Title: MICU3 (Mitochondrial calcium uptake 3, isoform D) in Drosophila melanogaster [A0A0B4KHF1]

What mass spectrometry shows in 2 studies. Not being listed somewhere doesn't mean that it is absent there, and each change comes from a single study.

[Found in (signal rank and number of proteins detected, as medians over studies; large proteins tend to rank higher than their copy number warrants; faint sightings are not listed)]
prepupa  #4500 of 6900 (1 study)

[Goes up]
salm knockdown vs wild type, in indirect flight muscles of adult Drosophila melanogaster: 2.8-fold (n=2)

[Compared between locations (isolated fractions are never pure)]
jump muscle vs flight muscle, in Drosophila melanogaster: 6.9-fold higher (n=2)